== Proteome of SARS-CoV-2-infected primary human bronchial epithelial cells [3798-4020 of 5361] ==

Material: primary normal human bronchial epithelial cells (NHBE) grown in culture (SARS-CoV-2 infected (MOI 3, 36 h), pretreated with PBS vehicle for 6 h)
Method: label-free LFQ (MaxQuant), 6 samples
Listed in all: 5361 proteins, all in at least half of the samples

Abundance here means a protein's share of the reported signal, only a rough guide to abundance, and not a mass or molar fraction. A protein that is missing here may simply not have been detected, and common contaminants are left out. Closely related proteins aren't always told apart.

Pannexin-1 (PANX1) [7.5 ppm]
Protein FAM118B (FAM118B) [7.5 ppm]
Nocturnin (NOCT) [7.5 ppm]
Mitochondrial import inner membrane translocase subunit Tim29 (TIMM29) [7.5 ppm]
Gamma-tubulin complex component 3 (TUBGCP3) [7.4 ppm]
Plasma alpha-L-fucosidase (FUCA2) [7.4 ppm]
Transcription factor AP-2-alpha (TFAP2A) [7.4 ppm]
NADH dehydrogenase [ubiquinone] 1 alpha subcomplex subunit 2 (NDUFA2) [7.4 ppm]
Regulation of nuclear pre-mRNA domain-containing protein 2 (RPRD2) [7.4 ppm]
Serine/threonine-protein kinase TBK1 (TBK1) [7.4 ppm, detected in 5 of 6]
Heat shock-related 70 kDa protein 2 (HSPA2) [7.4 ppm]
RNA-binding protein 28 (RBM28) [7.4 ppm]
Uncharacterized protein C1orf50 (C1orf50) [7.4 ppm]
THO complex subunit 2 (THOC2) [7.4 ppm]
COMM domain-containing protein 3 (COMMD3) [7.4 ppm]
Zinc transporter ZIP10 (SLC39A10) [7.4 ppm]
VIP36-like protein (LMAN2L) [7.4 ppm]
Triokinase/FMN cyclase (TKFC) [7.4 ppm]
Conserved oligomeric Golgi complex subunit 8 (COG8) [7.4 ppm]
Negative elongation factor B (NELFB) [7.4 ppm]
Polyglutamine-binding protein 1 (PQBP1) [7.3 ppm]
POTE ankyrin domain family member E (POTEE/POTEF/POTEI) [7.3 ppm, detected in 4 of 6]
F-box only protein 3 (FBXO3) [7.3 ppm]
DNA replication licensing factor MCM4 (MCM4) [7.3 ppm, detected in 4 of 6]
Protein misato homolog 1 (MSTO1) [7.3 ppm]
Elongator complex protein 3 (ELP3) [7.3 ppm]
Syntaxin-binding protein 3 (STXBP3) [7.3 ppm]
Threonylcarbamoyl-AMP synthase (YRDC) [7.3 ppm]
Guanine nucleotide-binding protein G(i) subunit alpha-1 (GNAI1) [7.3 ppm]
Signal-induced proliferation-associated protein 1 (SIPA1) [7.3 ppm]
Trans-Golgi network integral membrane protein 2 (TGOLN2) [7.2 ppm]
COMM domain-containing protein 10 (COMMD10) [7.2 ppm]
Striatin-interacting protein 1 (STRIP1) [7.2 ppm, detected in 4 of 6]
Protein NEDD1 (NEDD1) [7.2 ppm]
Peptidyl-prolyl cis-trans isomerase-like 4 (PPIL4) [7.2 ppm]
B-cell CLL/lymphoma 9-like protein (BCL9L) [7.2 ppm]
Galactosylgalactosylxylosylprotein 3-beta-glucuronosyltransferase 3 (B3GAT3) [7.2 ppm]
Vacuole membrane protein 1 (VMP1) [7.1 ppm]
Glucose-induced degradation protein 8 homolog (GID8) [7.1 ppm]
Phosphorylated adapter RNA export protein (PHAX) [7.1 ppm]
Lipid droplet assembly factor 1 (LDAF1) [7.1 ppm]
Ubiquitin-associated and SH3 domain-containing protein B (UBASH3B) [7.1 ppm]
Carbonyl reductase [NADPH] 3 (CBR3) [7.1 ppm]
ATP-dependent RNA helicase DDX54 (DDX54) [7.1 ppm]
Nicotinamide/nicotinic acid mononucleotide adenylyltransferase 1 (NMNAT1) [7.1 ppm]
Sec1 family domain-containing protein 2 (SCFD2) [7.1 ppm]
Receptor tyrosine-protein kinase erbB-3 (ERBB3) [7.1 ppm]
Guanine deaminase (GDA) [7.1 ppm]
Transmembrane and coiled-coil domain-containing protein 3 (TMCO3) [7 ppm]
Tetratricopeptide repeat protein 4 (TTC4) [7 ppm]
Deoxyribonuclease-2-alpha (DNASE2) [7 ppm]
Glycosaminoglycan xylosylkinase (FAM20B) [7 ppm, detected in 5 of 6]
SUZ RNA-binding domain-containing (SZRD1) [7 ppm]
Peroxisomal membrane protein PEX13 (PEX13) [7 ppm]
E3 ubiquitin-protein ligase AMFR (AMFR) [7 ppm]
DENN domain-containing protein 4C (DENND4C) [7 ppm]
BOS complex subunit NOMO1 (NOMO1) [7 ppm]
CCR4-NOT transcription complex subunit 10 (CNOT10) [7 ppm]
Partitioning defective 6 homolog gamma (PARD6G) [7 ppm]
CCR4-NOT transcription complex subunit 3 (CNOT3) [7 ppm]
Epidermal retinol dehydrogenase 2 (SDR16C5) [7 ppm]
Merlin (NF2) [7 ppm]
Serine/threonine-protein kinase Nek9 (NEK9) [7 ppm]
Periodic tryptophan protein 2 homolog (PWP2) [7 ppm]
B-cell lymphoma/leukemia 10 (BCL10) [6.9 ppm]
Integrator complex subunit 4 (INTS4) [6.9 ppm]
Charged multivesicular body protein 7 (CHMP7) [6.9 ppm]
Tyrosine-protein phosphatase non-receptor type 2 (PTPN2) [6.9 ppm]
2-5A-dependent ribonuclease (RNASEL) [6.9 ppm]
Endothelial protein C receptor (PROCR) [6.9 ppm]
Breast cancer anti-estrogen resistance protein 3 (BCAR3) [6.9 ppm]
Anaphase-promoting complex subunit 1 (ANAPC1) [6.9 ppm]
Methionine synthase reductase (MTRR) [6.9 ppm]
Pleckstrin homology-like domain family A member 3 (PHLDA3) [6.9 ppm]
Regulatory-associated protein of mTOR (RPTOR) [6.9 ppm]
Protein 4.1 (EPB41) [6.9 ppm]
Trafficking protein particle complex subunit 11 (TRAPPC11) [6.9 ppm]
Cathepsin L2 (CTSV) [6.9 ppm]
Hamartin (TSC1) [6.9 ppm]
Coiled-coil domain-containing protein 90B, mitochondrial (CCDC90B) [6.9 ppm]
Anaphase-promoting complex subunit 7 (ANAPC7) [6.9 ppm]
Peptidyl-prolyl cis-trans isomerase E (PPIE) [6.9 ppm]
E3 ubiquitin-protein ligase XIAP (XIAP) [6.8 ppm]
NF-X1-type zinc finger protein NFXL1 (NFXL1) [6.8 ppm]
DnaJ homolog subfamily C member 1 (DNAJC1) [6.8 ppm]
Protein PRRC2B (PRRC2B) [6.8 ppm]
Myelin expression factor 2 (MYEF2) [6.8 ppm]
Serine/threonine-protein kinase 17A (STK17A) [6.8 ppm]
Mothers against decapentaplegic homolog 4 (SMAD4) [6.8 ppm]
Renin receptor (ATP6AP2) [6.8 ppm]
Immediate early response 3-interacting protein 1 (IER3IP1) [6.8 ppm]
Asparaginyl-tRNA synthetase (NARS2) [6.8 ppm]
NACHT, LRR and PYD domains-containing protein 1 (NLRP1) [6.8 ppm]
RAF proto-oncogene serine/threonine-protein kinase (RAF1) [6.8 ppm]
ATPase WRNIP1 (WRNIP1) [6.8 ppm]
Nebulette (NEBL) [6.8 ppm]
Set1/Ash2 histone methyltransferase complex subunit ASH2 (ASH2L) [6.8 ppm]
Cap-specific mRNA (nucleoside-2'-O-)-methyltransferase 2 (CMTR2) [6.8 ppm]
Serine/threonine-protein phosphatase 1 regulatory subunit 10 (PPP1R10) [6.8 ppm]
Prostamide/prostaglandin F synthase (PRXL2B) [6.8 ppm]
RNA-binding protein 33 (RBM33) [6.7 ppm]
Transcription factor 20 (TCF20) [6.7 ppm]
Importin-13 (IPO13) [6.7 ppm]
Rho guanine nucleotide exchange factor 11 (ARHGEF11) [6.7 ppm, detected in 5 of 6]
Protein BUD31 homolog (BUD31) [6.7 ppm]
Lysophospholipase D GDPD3 (GDPD3) [6.7 ppm]
UPF0669 protein C6orf120 (C6orf120) [6.7 ppm]
Pleckstrin homology domain-containing family M member 2 (PLEKHM2) [6.7 ppm]
tRNA (guanine(6)-N(2))-methyltransferase THUMP3 (THUMPD3) [6.7 ppm]
Mannosyl-oligosaccharide 1,2-alpha-mannosidase IB (MAN1A2) [6.7 ppm]
Ribosomal protein S6 kinase alpha-4 (RPS6KA4) [6.7 ppm]
Serine/threonine-protein kinase 25 (STK25) [6.7 ppm]
Ras-related protein Rab-24 (RAB24) [6.7 ppm]
Beta-1,3-glucosyltransferase (B3GLCT) [6.7 ppm]
Transcriptional enhancer factor TEF-1 (TEAD1) [6.7 ppm]
DNA mismatch repair protein Msh6 (MSH6) [6.7 ppm]
Rho GTPase-activating protein 12 (ARHGAP12) [6.7 ppm]
Connector enhancer of kinase suppressor of ras 1 (CNKSR1) [6.7 ppm]
Mediator of DNA damage checkpoint protein 1 (MDC1) [6.7 ppm]
Structural maintenance of chromosomes protein 2 (SMC2) [6.7 ppm]
Cyclin-K (CCNK) [6.7 ppm]
BCL2/adenovirus E1B 19 kDa protein-interacting protein 3-like (BNIP3L) [6.7 ppm]
Protocadherin Fat 2 (FAT2) [6.7 ppm]
E3 ubiquitin-protein ligase TRIM33 (TRIM33) [6.7 ppm]
WD repeat domain phosphoinositide-interacting protein 2 (WIPI2) [6.7 ppm]
Collagen alpha-1(XVIII) chain (COL18A1) [6.7 ppm]
Golgi apparatus membrane protein TVP23 homolog C (TVP23C/TVP23B) [6.6 ppm]
Bifunctional polynucleotide phosphatase/kinase (PNKP) [6.6 ppm]
SH3 and multiple ankyrin repeat domains protein 2 (SHANK2) [6.6 ppm]
Kallikrein-14 (KLK14) [6.6 ppm, detected in 5 of 6]
ADP-ribosylation factor-like protein 2-binding protein (ARL2BP) [6.6 ppm]
RNA-binding protein 42 (RBM42) [6.6 ppm]
Receptor expression-enhancing protein 4 (REEP4) [6.6 ppm]
Pleckstrin homology domain-containing family F member 1 (PLEKHF1) [6.6 ppm]
Syntaxin-17 (STX17) [6.6 ppm]
Rab GTPase-activating protein 1-like (RABGAP1L) [6.6 ppm]
Large ribosomal subunit protein bL32m (MRPL32) [6.6 ppm]
Nuclear ubiquitous casein and cyclin-dependent kinase substrate 1 (NUCKS1) [6.6 ppm]
Probable ATP-dependent RNA helicase DDX56 (DDX56) [6.6 ppm]
Transmembrane protein 184B (TMEM184B) [6.6 ppm, detected in 5 of 6]
Ester hydrolase C11orf54 (C11orf54) [6.6 ppm]
NCK-interacting protein with SH3 domain (NCKIPSD) [6.6 ppm]
Pre-mRNA-splicing factor 38A (PRPF38A) [6.6 ppm]
GPI-anchor transamidase component GPAA1 (GPAA1) [6.6 ppm]
Membrane-associated phosphatidylinositol transfer protein 1 (PITPNM1) [6.6 ppm]
Craniofacial development protein 1 (CFDP1) [6.5 ppm]
DNA-directed RNA polymerase I subunit RPA34 (POLR1G) [6.5 ppm]
E3 ubiquitin-protein ligase MARCHF5 (MARCHF5) [6.5 ppm]
Acidic leucine-rich nuclear phosphoprotein 32 family member E (ANP32E) [6.5 ppm]
Serine/threonine-protein phosphatase 6 regulatory ankyrin repeat subunit C (ANKRD52) [6.5 ppm]
General transcription factor 3C polypeptide 3 (GTF3C3) [6.5 ppm]
ADP/ATP translocase 1 (SLC25A4) [6.5 ppm]
DNA replication licensing factor MCM6 (MCM6) [6.5 ppm]
Protein jagged-1 (JAG1) [6.5 ppm, detected in 5 of 6]
Glycosylated lysosomal membrane protein (GLMP) [6.5 ppm]
Probable glutathione peroxidase 8 (GPX8) [6.5 ppm]
Peptidyl-tRNA hydrolase (PTRH1) [6.5 ppm]
MOB kinase activator 2 (MOB2) [6.5 ppm]
Leucine zipper transcription factor-like protein 1 (LZTFL1) [6.5 ppm]
Ras-related protein Rab-23 (RAB23) [6.5 ppm]
Biogenesis of lysosome-related organelles complex 1 subunit 2 (BLOC1S2) [6.5 ppm]
Retinoid-inducible serine carboxypeptidase (SCPEP1) [6.5 ppm]
Non-receptor tyrosine-protein kinase TNK1 (TNK1) [6.5 ppm]
Plasminogen receptor (KT) (PLGRKT) [6.5 ppm]
Bromodomain adjacent to zinc finger domain protein 2A (BAZ2A) [6.5 ppm]
Replication factor C subunit 5 (RFC5) [6.5 ppm]
Alpha-1,2-mannosyltransferase ALG9 (ALG9) [6.4 ppm]
Cytoplasmic 60S subunit biogenesis factor ZNF622 (ZNF622) [6.4 ppm]
REST corepressor 1 (RCOR1/RCOR3) [6.4 ppm]
Iron-sulfur clusters transporter ABCB7, mitochondrial (ABCB7) [6.4 ppm]
Transmembrane and ubiquitin-like domain-containing protein 1 (TMUB1) [6.4 ppm]
Zinc finger CCCH domain-containing protein 7A (ZC3H7A) [6.4 ppm]
Bcl-2 homologous antagonist/killer (BAK1) [6.4 ppm]
U6 snRNA-associated Sm-like protein LSm4 (LSM4) [6.4 ppm, detected in 5 of 6]
E3 ubiquitin-protein ligase RNF25 (RNF25) [6.4 ppm]
Ribosome quality control complex subunit TCF25 (TCF25) [6.4 ppm]
Cullin-5 (CUL5) [6.4 ppm]
Thioredoxin-related transmembrane protein 4 (TMX4) [6.4 ppm]
Cytochrome P450 4F11 (CYP4F11/CYP4F2) [6.4 ppm, detected in 4 of 6]
H(+)/Cl(-) exchange transporter 7 (CLCN7) [6.4 ppm]
UDP-galactose translocator (SLC35A2) [6.4 ppm]
Flotillin-1 (FLOT1) [6.4 ppm]
Neurosecretory protein VGF (VGF) [6.4 ppm]
3-oxoacyl-[acyl-carrier-protein] synthase, mitochondrial (OXSM) [6.4 ppm]
Large ribosomal subunit protein bL20m (MRPL20) [6.4 ppm]
Kinesin light chain 4 (KLC4) [6.4 ppm, detected in 5 of 6]
Large ribosomal subunit protein mL42 (MRPL42) [6.4 ppm]
Lysophospholipid acyltransferase LPCAT4 (LPCAT4) [6.4 ppm]
Reticulophagy regulator 2 (RETREG2) [6.4 ppm, detected in 5 of 6]
Protein FAM136A (FAM136A) [6.4 ppm]
Transcriptional repressor protein YY1 (YY1) [6.4 ppm]
Signal peptidase complex subunit 3 (SPCS3) [6.3 ppm]
HLA class I histocompatibility antigen, B alpha chain (HLA-B) [6.3 ppm]
Protein Hikeshi (HIKESHI) [6.3 ppm]
Nuclear autoantigen Sp-100 (SP100) [6.3 ppm, detected in 5 of 6]
Phosphatidylserine lipase ABHD16A (ABHD16A) [6.3 ppm]
Metalloproteinase inhibitor 1 (TIMP1) [6.3 ppm]
Nucleolar protein 9 (NOP9) [6.3 ppm]
Gap junction beta-2 protein (GJB2) [6.3 ppm]
Transmembrane protein 102 (TMEM102) [6.3 ppm]
Tsukushi (TSKU) [6.3 ppm]
EKC/KEOPS complex subunit LAGE3 (LAGE3) [6.3 ppm]
Abasic site processing protein HMCES (HMCES) [6.3 ppm]
La-related protein 7 (LARP7) [6.3 ppm]
E3 SUMO-protein ligase ZNF451 (ZNF451) [6.3 ppm, detected in 5 of 6]
Sialin (SLC17A5) [6.3 ppm]
Histidine--tRNA ligase, mitochondrial (HARS2) [6.2 ppm, detected in 5 of 6]
AT-rich interactive domain-containing protein 2 (ARID2) [6.2 ppm]
Large ribosomal subunit protein mL62 (MRPL58) [6.2 ppm, detected in 5 of 6]
CDKN2A-interacting protein (CDKN2AIP) [6.2 ppm]
Fibronectin type-III domain-containing protein 3A (FNDC3A) [6.2 ppm]
Choline transporter-like protein 1 (SLC44A1) [6.2 ppm]
Zinc finger MYM-type protein 2 (ZMYM2) [6.2 ppm]
RNA-binding protein 6 (RBM6) [6.2 ppm]
Nucleoside diphosphate kinase 3 (NME3) [6.2 ppm]
Dynamin-binding protein (DNMBP) [6.2 ppm]
Complement C4-A (C4A/C4B) [6.2 ppm, detected in 5 of 6]
Activator of basal transcription 1 (ABT1) [6.2 ppm]
Protein farnesyltransferase subunit beta (FNTB) [6.2 ppm]
Thrombomodulin (THBD) [6.2 ppm]
Large ribosomal subunit protein bL19m (MRPL19) [6.2 ppm]
Neurochondrin (NCDN) [6.2 ppm]
tRNA-dihydrouridine(20) synthase [NAD(P)+]-like (DUS2) [6.2 ppm]